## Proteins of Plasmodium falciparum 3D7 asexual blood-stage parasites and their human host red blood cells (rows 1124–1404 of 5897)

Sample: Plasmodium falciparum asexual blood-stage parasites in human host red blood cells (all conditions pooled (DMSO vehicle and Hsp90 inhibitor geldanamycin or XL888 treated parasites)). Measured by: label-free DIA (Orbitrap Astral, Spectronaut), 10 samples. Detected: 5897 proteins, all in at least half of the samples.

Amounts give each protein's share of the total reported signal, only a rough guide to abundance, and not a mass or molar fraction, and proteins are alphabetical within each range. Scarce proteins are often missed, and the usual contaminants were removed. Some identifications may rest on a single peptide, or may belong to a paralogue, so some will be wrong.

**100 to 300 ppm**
gene,accession,description,organism
ABCC1,P33527,Multidrug resistance-associated protein 1,Homo sapiens
ABCE1,P61221,ATP-binding cassette sub-family E member 1,Homo sapiens
ALDH1A1,P00352,Aldehyde dehydrogenase 1A1,Homo sapiens
ALDH9A1,P49189,4-trimethylaminobutyraldehyde dehydrogenase,Homo sapiens
ALDOA,P04075,Fructose-bisphosphate aldolase A,Homo sapiens
ANXA6,P08133,Annexin A6,Homo sapiens
ANXA7,P20073,Annexin A7,Homo sapiens
AP2A1,O95782,AP-2 complex subunit alpha-1,Homo sapiens
ARG,Q8I384,Arginase,Plasmodium falciparum
ATP6V1C2,Q8NEY4,V-type proton ATPase subunit C 2,Homo sapiens
ATP7A,Q04656,Copper-transporting ATPase 1,Homo sapiens
AZU1,P20160,Azurocidin,Homo sapiens
BPGM,P07738,Bisphosphoglycerate mutase,Homo sapiens
CABP2,Q9NPB3,Calcium-binding protein 2,Homo sapiens
CAND1,Q86VP6,Cullin-associated NEDD8-dissociated protein 1,Homo sapiens
CHMP5,Q9NZZ3,Charged multivesicular body protein 5,Homo sapiens
CISD2,Q8N5K1,CDGSH iron-sulfur domain-containing protein 2,Homo sapiens
COPS3,Q9UNS2,COP9 signalosome complex subunit 3,Homo sapiens
CR1,P17927,Complement receptor type 1,Homo sapiens
DAAM1,Q9Y4D1,Disheveled-associated activator of morphogenesis 1,Homo sapiens
DDX17,Q92841,Probable ATP-dependent RNA helicase DDX17,Homo sapiens
DHX9,Q08211,ATP-dependent RNA helicase A,Homo sapiens
DOCK4,Q8N1I0,Dedicator of cytokinesis protein 4,Homo sapiens
DSTN,P60981,Destrin,Homo sapiens
EIF2S3,P41091,Eukaryotic translation initiation factor 2 subunit 3,Homo sapiens
ERP44,Q9BS26,Endoplasmic reticulum resident protein 44,Homo sapiens
FEN1,P39748,Flap endonuclease 1,Homo sapiens
FEN1,Q7K734,Flap endonuclease 1,Plasmodium falciparum
FP1,P25805,Falcipain-1,Plasmodium falciparum
GMPR,P36959,GMP reductase 1,Homo sapiens
GSS,P48637,Glutathione synthetase,Homo sapiens
H2BC12/H2BC12L,O60814,Histone H2B type 1-K,Homo sapiens
HSP90AB1,P08238,Heat shock protein HSP 90-beta,Homo sapiens
HUWE1,Q7Z6Z7,E3 ubiquitin-protein ligase HUWE1,Homo sapiens
IPO7,O95373,Importin-7,Homo sapiens
JCHAIN,P01591,Immunoglobulin J chain,Homo sapiens
LAMB1,P07942,Laminin subunit beta-1,Homo sapiens
LASP1,Q14847,LIM and SH3 domain protein 1,Homo sapiens
LDHA,P00338,L-lactate dehydrogenase A chain,Homo sapiens
LSM1,Q8IIB9,U6 snRNA-associated Sm-like protein LSm1,Plasmodium falciparum
LytB,Q8I295,"4-hydroxy-3-methylbut-2-enyl diphosphate reductase, apicoplast",Plasmodium falciparum
MAP7D3,Q8IWC1,MAP7 domain-containing protein 3,Homo sapiens
MIF,P14174,Macrophage migration inhibitory factor,Homo sapiens
MPST,P25325,3-mercaptopyruvate sulfurtransferase,Homo sapiens
MYH9,P35579,Myosin-9,Homo sapiens
MYL12B/MYL12A,O14950,Myosin regulatory light chain 12B,Homo sapiens
MYL4,P12829,Myosin light chain 4,Homo sapiens
NAPA,P54920,Alpha-soluble NSF attachment protein,Homo sapiens
NCSTN,Q92542,Nicastrin,Homo sapiens
NME2,P22392,Nucleoside diphosphate kinase B,Homo sapiens
NMT,Q8ILW6,Glycylpeptide N-tetradecanoyltransferase,Plasmodium falciparum
PAFAH1B3,Q15102,Platelet-activating factor acetylhydrolase IB subunit alpha1,Homo sapiens
PCBP1,Q15365,Poly(rC)-binding protein 1,Homo sapiens
PCDH7,O60245,Protocadherin-7,Homo sapiens
PCMT1,P22061,Protein-L-isoaspartate(D-aspartate) O-methyltransferase,Homo sapiens
PCNA2,Q7KQJ9,Proliferating cell nuclear antigen 2,Plasmodium falciparum
PDCD6IP,Q8WUM4,Programmed cell death 6-interacting protein,Homo sapiens
PDHA2,P29803,"Pyruvate dehydrogenase E1 component subunit alpha, testis-specific form, mitochondrial",Homo sapiens
PES,Q8IIS5,Pescadillo homolog,Plasmodium falciparum
PF08_0084,Q8IAW3,U1 small nuclear ribonucleoprotein C,Plasmodium falciparum
PF14_0366,Q7KQM1,DNA primase small subunit,Plasmodium falciparum
PF3D7_0201900,O96124,Erythrocyte membrane protein 3,Plasmodium falciparum
PF3D7_0208000,O96167,Serine repeat antigen 1,Plasmodium falciparum
PF3D7_0208200,O96169,KRR1 small subunit processome component,Plasmodium falciparum
PF3D7_0209400,C6S3B4,Sugar phosphate phosphatase,Plasmodium falciparum
PF3D7_0211200,O96193,Ras-related protein Rab-5A,Plasmodium falciparum
PF3D7_0218000,O96260,"Replication factor C subunit 2, putative",Plasmodium falciparum
PF3D7_0219600,O96271,Replication factor C subunit 1,Plasmodium falciparum
PF3D7_0220200,Q7KWI7,Fam-b protein,Plasmodium falciparum
PF3D7_0302100,O77306,non-specific serine/threonine protein kinase,Plasmodium falciparum
PF3D7_0303000,O77313,Vesicle-fusing ATPase,Plasmodium falciparum
PF3D7_0304500,O97232,1-cys-glutaredoxin-like protein-1,Plasmodium falciparum
PF3D7_0306400,O97245,Glycerol-3-phosphate dehydrogenase,Plasmodium falciparum
PF3D7_0308600,O77325,Pre-mRNA-processing factor 19,Plasmodium falciparum
PF3D7_0310300,C0H469,"Phosphoglycerate mutase, putative",Plasmodium falciparum
PF3D7_0312300,O77345,"26S proteasome regulatory subunit RPN12, putative",Plasmodium falciparum
PF3D7_0316700,O77388,"Protein YOP1, putative",Plasmodium falciparum
PF3D7_0405600,Q8I1X3,"TMEM33 domain-containing protein, putative",Plasmodium falciparum
PF3D7_0409400,Q9U0J2,Chaperone protein DnaJ,Plasmodium falciparum
PF3D7_0417500.1,C0H4B1,Memo-like protein,Plasmodium falciparum
PF3D7_0418500,Q8I1Q2,Trafficking protein particle complex subunit,Plasmodium falciparum
PF3D7_0420000,Q8I1N9,"Zinc finger protein, putative",Plasmodium falciparum
PF3D7_0501100.2,A0A143ZY16,"Heat shock protein 40, type II",Plasmodium falciparum
PF3D7_0502400,Q8I476,Merozoite surface protein 8,Plasmodium falciparum
PF3D7_0505200,Q8I450,"Actin-like protein, putative",Plasmodium falciparum
PF3D7_0513800,Q8I3W9,Ras-related protein Rab-1A,Plasmodium falciparum
PF3D7_0518200,C0H4E7,SWIB/MDM2 domain-containing protein,Plasmodium falciparum
PF3D7_0519800,Q8I3R2,"EELM2 domain-containing protein, putative",Plasmodium falciparum
PF3D7_0520300,Q8I3Q7,U6 snRNA-associated Sm-like protein LSm2,Plasmodium falciparum
PF3D7_0520400,Q8I3Q6,"Single-stranded DNA-binding protein, putative",Plasmodium falciparum
PF3D7_0528800,Q8I3H9,"Nucleolar preribosomal GTPase, putative",Plasmodium falciparum
PF3D7_0601200,C6KSL5,Pfmc-2TM Maurer's cleft two transmembrane protein,Plasmodium falciparum
PF3D7_0602400,C6KSM4,Elongation factor G,Plasmodium falciparum
PF3D7_0605900,C6KSQ7,Elongation of fatty acids protein,Plasmodium falciparum
PF3D7_0606800,C6KSR6,VFT protein,Plasmodium falciparum
PF3D7_0610500,C6KSV1,peptidyl-tRNA hydrolase,Plasmodium falciparum
PF3D7_0611400,C6KSV9,SWIB/MDM2 domain-containing protein,Plasmodium falciparum
PF3D7_0621900,C6KT56,Signal recognition particle subunit SRP68,Plasmodium falciparum
PF3D7_0629400,C6KTC9,"Polyadenylate-binding protein 3, putative",Plasmodium falciparum
PF3D7_0630500,C6KTE0,"Ribosome biogenesis protein YTM1, putative",Plasmodium falciparum
PF3D7_0700800,A0A143ZWD4,Pfmc-2TM Maurer's cleft two transmembrane protein,Plasmodium falciparum
PF3D7_0704200,Q8IC28,"tRNA m5C-methyltransferase, putative",Plasmodium falciparum
PF3D7_0707700,Q8IC12,E3 ubiquitin-protein ligase CHIP,Plasmodium falciparum
PF3D7_0714200,Q8IBV5,Uncharacterized protein,Plasmodium falciparum
PF3D7_0714500,Q8IBV2,"Transcription elongation factor s-II, putative",Plasmodium falciparum
PF3D7_0723600,Q8IBL7,"Proteasome assembly chaperone 4, putative",Plasmodium falciparum
PF3D7_0803700,Q8IAN7,Tubulin gamma chain,Plasmodium falciparum
PF3D7_0804800,Q8I6S4,Peptidyl-prolyl cis-trans isomerase,Plasmodium falciparum
PF3D7_0804900,Q8IAP4,"GTPase-activating protein, putative",Plasmodium falciparum
PF3D7_0806500,Q8IAQ5,"DnaJ protein, putative",Plasmodium falciparum
PF3D7_0807800,Q8IAR6,"26S proteasome regulatory subunit RPN10, putative",Plasmodium falciparum
PF3D7_0809400,Q8IAS9,Uncharacterized protein,Plasmodium falciparum
PF3D7_0818500,Q8IB20,"Zinc finger protein, putative",Plasmodium falciparum
PF3D7_0820700,Q8I6S5,2-oxoglutarate dehydrogenase E1 component,Plasmodium falciparum
PF3D7_0821000,Q8IB44,Dynamin N-terminal domain-containing protein,Plasmodium falciparum
PF3D7_0823800,Q8IB72,"DnaJ protein, putative",Plasmodium falciparum
PF3D7_0828900,Q8IBC0,Uncharacterized protein,Plasmodium falciparum
PF3D7_0832200.1,A0A143ZWT9,Plasmodium RESA N-terminal domain-containing protein,Plasmodium falciparum
PF3D7_0901800,C0H512,Uncharacterized protein,Plasmodium falciparum
PF3D7_0904400,Q8I3A5,Signal peptidase complex subunit 3,Plasmodium falciparum
PF3D7_0904500,Q8I3A4,Prefoldin subunit 4,Plasmodium falciparum
PF3D7_0907000,C0H523,Uncharacterized protein,Plasmodium falciparum
PF3D7_0907600,Q8I375,"Translation initiation factor SUI1, putative",Plasmodium falciparum
PF3D7_0907900,Q8I372,Peptide deformylase,Plasmodium falciparum
PF3D7_0909400,Q8I358,"Exoribonuclease, putative",Plasmodium falciparum
PF3D7_0914000,Q8I312,"Pseudouridylate synthase, putative",Plasmodium falciparum
PF3D7_0919700,Q8I2V6,Pyridoxal phosphate homeostasis protein,Plasmodium falciparum
PF3D7_0921000.1,Q8I2U3,E2 ubiquitin-conjugating enzyme,Plasmodium falciparum
PF3D7_0927300,Q8I2N6,Fumarate hydratase,Plasmodium falciparum
PF3D7_0932800,Q8I2I8,"Importin alpha re-exporter, putative",Plasmodium falciparum
PF3D7_0933200,C0H586,"Calcyclin-binding protein, putative",Plasmodium falciparum
PF3D7_1001900,Q8IK17,Pv-fam-h protein,Plasmodium falciparum
PF3D7_1002100,Q8IK15,EMP1-trafficking protein,Plasmodium falciparum
PF3D7_1004300,Q8IJZ4,RING-type E3 ubiquitin transferase,Plasmodium falciparum
PF3D7_1008100,Q8IJW2,"Zinc finger protein, putative",Plasmodium falciparum
PF3D7_1014600,Q8IJP9,Transcriptional coactivator ADA2,Plasmodium falciparum
PF3D7_1025000,Q8IJF4,"EF-hand calcium-binding domain-containing protein, putative",Plasmodium falciparum
PF3D7_1025300,Q8IJF2,Aspartyl protease,Plasmodium falciparum
PF3D7_1026000,Q8IJE1,Uncharacterized protein,Plasmodium falciparum
PF3D7_1030600,Q8IJ99,N(6)-L-threonylcarbamoyladenine synthase,Plasmodium falciparum
PF3D7_1104800,Q8IIV4,"Metabolite/drug transporter, putative",Plasmodium falciparum
PF3D7_1107800,Q8IIS4,"AP2 domain transcription factor, putative",Plasmodium falciparum
PF3D7_1113100,Q8IIN1,Protein tyrosine phosphatase,Plasmodium falciparum
PF3D7_1114200,Q8IIL9,"GTPase-activating protein, putative",Plasmodium falciparum
PF3D7_1116300,Q8IIK3,Peptidyl-prolyl cis-trans isomerase,Plasmodium falciparum
PF3D7_1116500,Q8IIK1,Folate transporter 2,Plasmodium falciparum
PF3D7_1118100,Q8III7,AP complex subunit sigma,Plasmodium falciparum
PF3D7_1121700,Q8IIE9,Protein GCN20,Plasmodium falciparum
PF3D7_1124300,Q8IIC0,Uncharacterized protein,Plasmodium falciparum
PF3D7_1128400,Q8II79,Bifunctional farnesyl/geranylgeranyl diphosphate synthase,Plasmodium falciparum
PF3D7_1133400,Q7KQK5,Apical membrane antigen 1,Plasmodium falciparum
PF3D7_1133800,Q8II27,"RNA (Uracil-5-)methyltransferase, putative",Plasmodium falciparum
PF3D7_1135100,Q8II13,"Protein phosphatase PPM8, putative",Plasmodium falciparum
PF3D7_1135900,Q8II05,"3-oxo-5-alpha-steroid 4-dehydrogenase, putative",Plasmodium falciparum
PF3D7_1136400,Q8II00,"Signal recognition particle subunit SRP72, putative",Plasmodium falciparum
PF3D7_1136600,Q8IHZ8,Small-subunit processome Utp21 domain-containing protein,Plasmodium falciparum
PF3D7_1137300,Q8IHZ2,"CLPTM1 domain-containing protein, putative",Plasmodium falciparum
PF3D7_1137400,Q8IHZ1,UVB-resistance protein UVR8 homologue,Plasmodium falciparum
PF3D7_1138800,Q8IHX6,"WD repeat-containing protein, putative",Plasmodium falciparum
PF3D7_1140200,Q8IHW3,Histone chaperone domain-containing protein,Plasmodium falciparum
PF3D7_1143300,Q8IHT3,"DNA-directed RNA polymerases I and III subunit RPAC1, putative",Plasmodium falciparum
PF3D7_1206800,Q8I5X7,Uncharacterized protein,Plasmodium falciparum
PF3D7_1208100,Q8I5W6,U3 small nucleolar RNA-associated protein 20 C-terminal domain-containing protein,Plasmodium falciparum
PF3D7_1208600,Q8I5W2,Mitochondrial import inner membrane translocase subunit,Plasmodium falciparum
PF3D7_1208900,Q8I5V9,"Protein phosphatase PPM11, putative",Plasmodium falciparum
PF3D7_1211700,Q8I5T4,DNA helicase,Plasmodium falciparum
PF3D7_1213900,A0A144A0U7,Translation initiation factor eIF2B subunit epsilon,Plasmodium falciparum
PF3D7_1215900,Q8I5P8,"Serpentine receptor, putative",Plasmodium falciparum
PF3D7_1221200,Q8I5K1,Uncharacterized protein,Plasmodium falciparum
PF3D7_1221900,Q8I5J4,Uncharacterized protein,Plasmodium falciparum
PF3D7_1224400,Q8I5H3,"WD repeat-containing protein, putative",Plasmodium falciparum
PF3D7_1224900,Q8I5G8,"Splicing factor 3B subunit 6, putative",Plasmodium falciparum
PF3D7_1225200,Q8I5G5,SANT domain-containing protein,Plasmodium falciparum
PF3D7_1232200,Q8I5A0,Dihydrolipoyl dehydrogenase,Plasmodium falciparum
PF3D7_1232500,A0A144A1B9,"CG2-related protein, putative",Plasmodium falciparum
PF3D7_1233000,Q8I592,"Elongation factor G, mitochondrial",Plasmodium falciparum
PF3D7_1237200,Q8I551,Uncharacterized protein,Plasmodium falciparum
PF3D7_1237900,Q8I544,Uncharacterized protein,Plasmodium falciparum
PF3D7_1239600,Q8I527,hydroxyethylthiazole kinase,Plasmodium falciparum
PF3D7_1240100,Q8I522,Early transcribed membrane protein 12,Plasmodium falciparum
PF3D7_1241700,Q8I512,"Replication factor C subunit 4, putative",Plasmodium falciparum
PF3D7_1244100,Q8I4Y9,"N-alpha-acetyltransferase 15, NatA auxiliary subunit, putative",Plasmodium falciparum
PF3D7_1248700,Q8I4U7,Uncharacterized protein,Plasmodium falciparum
PF3D7_1302000,Q8IEI6,EMP1-trafficking protein,Plasmodium falciparum
PF3D7_1303400,Q8IET1,"LisH domain-containing protein, putative",Plasmodium falciparum
PF3D7_1305300,C0H5A0,"Translational activator GCN1, putative",Plasmodium falciparum
PF3D7_1307000,Q8IEP5,"Exosome complex component RRP40, putative",Plasmodium falciparum
PF3D7_1308900,Q8IEM5,"mRNA-decapping enzyme 2, putative",Plasmodium falciparum
PF3D7_1309500,Q8I700,H/ACA ribonucleoprotein complex subunit,Plasmodium falciparum
PF3D7_1311200,Q8IEK5,"Alternative splicing regulator, putative",Plasmodium falciparum
PF3D7_1313900,C0H5B4,"Ankyrin-repeat protein, putative",Plasmodium falciparum
PF3D7_1314100,Q8IEH3,Armadillo-like helical domain-containing protein,Plasmodium falciparum
PF3D7_1316600,Q8IEE9,choline-phosphate cytidylyltransferase,Plasmodium falciparum
PF3D7_1317000,Q8I6Z8,"U4/U6.U5 tri-snRNP-associated protein 2, putative",Plasmodium falciparum
PF3D7_1319300,Q8IEC3,tRNA (guanine(26)-N(2))-dimethyltransferase,Plasmodium falciparum
PF3D7_1321700,Q8IE99,Splicing factor 1,Plasmodium falciparum
PF3D7_1322000,Q8IE96,"Nucleoside-diphosphatase, putative",Plasmodium falciparum
PF3D7_1324700,C0H5D3,"SNARE protein, putative",Plasmodium falciparum
PF3D7_1324800,Q8IE69,Dihydrofolate synthase/folylpolyglutamate synthase,Plasmodium falciparum
PF3D7_1328300,Q8IE43,Uncharacterized protein,Plasmodium falciparum
PF3D7_1329100,Q8IE50,"Myosin F, putative",Plasmodium falciparum
PF3D7_1330400.1,Q8IE22,"ER lumen protein retaining receptor 1, putative",Plasmodium falciparum
PF3D7_1330600,Q8IE20,Elongation factor Tu,Plasmodium falciparum
PF3D7_1332500,Q8IE03,"SAM-dependent RNA methyltransferase, putative",Plasmodium falciparum
PF3D7_1340900,Q8IDS7,Phosphate transporter,Plasmodium falciparum
PF3D7_1343900,C0H5G7,"U4/U6 small nuclear ribonucleoprotein PRP4, putative",Plasmodium falciparum
PF3D7_1352200,A0A5K1K8T1,"U3 small nucleolar RNA-associated protein 15, putative",Plasmodium falciparum
PF3D7_1355700,Q8IDE5,protein-serine/threonine phosphatase,Plasmodium falciparum
PF3D7_1357700,A0A5K1K903,"U3 small nucleolar RNA-associated protein 21, putative",Plasmodium falciparum
PF3D7_1359600,A0A5K1K8U0,K Homology domain-containing protein,Plasmodium falciparum
PF3D7_1360200,Q8IDA3,ER membrane protein complex subunit 3,Plasmodium falciparum
PF3D7_1361800,A0A5K1K8J3,Glideosome-associated connector,Plasmodium falciparum
PF3D7_1362300,Q8ID84,Calcium load-activated calcium channel,Plasmodium falciparum
PF3D7_1367000,Q8ID38,"Suppressor of kinetochore protein 1, putative",Plasmodium falciparum
PF3D7_1401200,Q8IM76,Lipoprotein,Plasmodium falciparum
PF3D7_1405800,Q8IM36,Ribosome biogenesis protein BOP1 homolog,Plasmodium falciparum
PF3D7_1405900,A0A144A153,"RNA-binding protein, putative",Plasmodium falciparum
PF3D7_1406200,Q8IM32,"Transcription elongation factor SPT6, putative",Plasmodium falciparum
PF3D7_1406600,Q8IM28,ATP-dependent Clp protease regulatory subunit ClpC,Plasmodium falciparum
PF3D7_1412100,Q8ILX3,"Mini-chromosome maintenance complex-binding protein, putative",Plasmodium falciparum
PF3D7_1415300,Q8ILU3,"RNA-binding protein Nova-1, putative",Plasmodium falciparum
PF3D7_1417200,Q8ILS4,"NOT family protein, putative",Plasmodium falciparum
PF3D7_1418000,Q8ILR6,"Ubiquitin fusion degradation protein 1, putative",Plasmodium falciparum
PF3D7_1420600,Q8ILP4,"Pantothenate kinase 1, putative",Plasmodium falciparum
PF3D7_1422800,Q8ILM5,"Actin-related protein, putative",Plasmodium falciparum
PF3D7_1426700,Q8ILJ7,Phosphoenolpyruvate carboxylase,Plasmodium falciparum
PF3D7_1427500,Q8ILI9,"DNA mismatch repair protein MSH2, putative",Plasmodium falciparum
PF3D7_1429800,Q8ILG6,"Coatomer subunit beta, putative",Plasmodium falciparum
PF3D7_1434000,Q8ILC3,"CCR4-associated factor 16, putative",Plasmodium falciparum
PF3D7_1434500,Q8ILB9,"Dynein-related AAA-type ATPase, putative",Plasmodium falciparum
PF3D7_1437000,Q8IL96,Probable N-acetyltransferase 14,Plasmodium falciparum
PF3D7_1437700,Q8IL89,"Succinyl-CoA ligase, putative",Plasmodium falciparum
PF3D7_1445200,Q8IL21,ATP-dependent RNA helicase,Plasmodium falciparum
PF3D7_1456700,Q8IKR2,Armadillo repeat protein,Plasmodium falciparum
PF3D7_1466700,Q8IKH0,60S ribosome subunit biogenesis protein NIP7 homolog,Plasmodium falciparum
PF3D7_1466900,Q8IKG8,Rhoptry protein,Plasmodium falciparum
PF3D7_1471200,Q8IKC7,"Inorganic anion exchanger, inorganic anion antiporter",Plasmodium falciparum
PF3D7_1474500,Q8IK93,"Splicing factor 3A subunit 1, putative",Plasmodium falciparum
PF3D7_1474900,Q8IK89,"Trailer hitch homolog, putative",Plasmodium falciparum
PF3D7_1478600,Q8IK49,EMP1-trafficking protein,Plasmodium falciparum
PFD0685c,Q8I1U7,Structural maintenance of chromosomes protein 3 homolog,Plasmodium falciparum
PFF0160c,Q08210,"Dihydroorotate dehydrogenase (quinone), mitochondrial",Plasmodium falciparum
PFKL,P17858,"ATP-dependent 6-phosphofructokinase, liver type",Homo sapiens
PGRMC2,O15173,Membrane-associated progesterone receptor component 2,Homo sapiens
PI4K2A,Q9BTU6,Phosphatidylinositol 4-kinase type 2-alpha,Homo sapiens
PK4,C6KTB8,Eukaryotic translation initiation factor 2-alpha kinase PK4,Plasmodium falciparum
PKG,Q8I719,cGMP-dependent protein kinase,Plasmodium falciparum
PMV,Q8I6Z5,Plasmepsin V,Plasmodium falciparum
PPME1,Q9Y570,Protein phosphatase methylesterase 1,Homo sapiens
PRMT5,O14744,Protein arginine N-methyltransferase 5,Homo sapiens
PSMB2,P49721,Proteasome subunit beta type-2,Homo sapiens
PSMC1,P62191,26S proteasome regulatory subunit 4,Homo sapiens
PSMD1,Q99460,26S proteasome non-ATPase regulatory subunit 1,Homo sapiens
PSMD14,O00487,26S proteasome non-ATPase regulatory subunit 14,Homo sapiens
PSMD8,P48556,26S proteasome non-ATPase regulatory subunit 8,Homo sapiens
PSMF1,Q92530,Proteasome inhibitor PI31 subunit,Homo sapiens
PURA,Q00577,Transcriptional activator protein Pur-alpha,Homo sapiens
RAB35,Q15286,Ras-related protein Rab-35,Homo sapiens
RDX,P35241,Radixin,Homo sapiens
RUVBL1,Q9Y265,RuvB-like 1,Homo sapiens
SACM1L,Q9NTJ5,Phosphatidylinositol-3-phosphatase SAC1,Homo sapiens
SEC11,Q8IE14,Signal peptidase complex catalytic subunit SEC11,Plasmodium falciparum
SEC22B,O75396,Vesicle-trafficking protein SEC22b,Homo sapiens
SLC43A1,O75387,Large neutral amino acids transporter small subunit 3,Homo sapiens
SLC43A3,Q8NBI5,Equilibrative nucleobase transporter 1,Homo sapiens
STXBP3,O00186,Syntaxin-binding protein 3,Homo sapiens
TEX1,Q6LFN2,Trophozoite exported protein 1,Plasmodium falciparum
THEM6,Q8WUY1,Protein THEM6,Homo sapiens
TPP2,P29144,Tripeptidyl-peptidase 2,Homo sapiens
UBA1,P22314,Ubiquitin-like modifier-activating enzyme 1,Homo sapiens
UBD,O15205,Ubiquitin D,Homo sapiens
UTS2,O95399,Urotensin-2,Homo sapiens
VAC14,Q08AM6,Protein VAC14 homolog,Homo sapiens
VAT1,Q99536,Synaptic vesicle membrane protein VAT-1 homolog,Homo sapiens
VIM,P08670,Vimentin,Homo sapiens
VIT,Q8I5I0,Vacuolar iron transporter,Plasmodium falciparum
VPS13A,Q96RL7,Intermembrane lipid transfer protein VPS13A,Homo sapiens
VPS4A,Q9UN37,Vacuolar protein sorting-associated protein 4A,Homo sapiens
WDR77,Q9BQA1,Methylosome protein WDR77,Homo sapiens
XK,P51811,Endoplasmic reticulum membrane adapter protein XK,Homo sapiens
YWHAG,P61981,14-3-3 protein gamma,Homo sapiens